**CD630_17710 (Monooxygenase) in Clostridioides difficile [Q186Y2]**

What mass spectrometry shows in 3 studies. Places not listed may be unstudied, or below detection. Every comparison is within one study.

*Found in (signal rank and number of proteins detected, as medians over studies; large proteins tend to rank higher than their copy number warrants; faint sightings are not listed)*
- cultured cells | rank 640 of 1600 (3 studies, 530 to 930)
- cultured cells (Clostridioides difficile with Agathobacter rectalis) | rank 850 of 1700 (1 study)

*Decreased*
- co-culture with Agathobacter rectalis vs mono-culture [Clostridioides difficile 630 grown anaerobically in mGAM medium]: 1.6x (n=4)